== Nasp Nuclear autoantigenic sperm protein homolog in Drosophila melanogaster ==

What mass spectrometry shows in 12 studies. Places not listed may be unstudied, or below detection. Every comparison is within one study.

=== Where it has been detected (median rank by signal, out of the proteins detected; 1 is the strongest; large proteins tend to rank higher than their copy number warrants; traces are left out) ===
* embryo [rank 140 of 1600 (1 study)]
* preblastoderm embryo extract [rank 190 of 2500 (1 study)]
* S2R+ cells [rank 490 of 4200 (1 study)]
* S2 cells (Drosophila melanogaster with Cricket paralysis virus) [rank 330 of 1400 (1 study)]
* S2 cells [rank 340 of 1400 (1 study)]
* whole body [rank 560 of 3100 (1 study)]
* prepupa [rank 1500 of 6900 (1 study)]
* midgut [rank 1500 of 2400 (1 study)]
* head [rank 2900 of 5300 (3 studies, 630 to 3000)]
* testis [rank 3600 of 5700 (1 study)]

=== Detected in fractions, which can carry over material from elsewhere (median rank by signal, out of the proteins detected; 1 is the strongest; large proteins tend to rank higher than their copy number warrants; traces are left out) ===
* L2-4 cells, cytoplasm [rank 330 of 3300 (1 study)]
* L2-4 cells, membranes [rank 540 of 3900 (1 study)]
* L2-4 cells, soluble nuclear extract [rank 800 of 3800 (1 study)]
* L2-4 cells, chromatin [rank 890 of 3400 (1 study)]

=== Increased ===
* 0 h RPF vs -4 h RPF, in midguts of w1118 Drosophila melanogaster animals: 1.8-fold (n=4)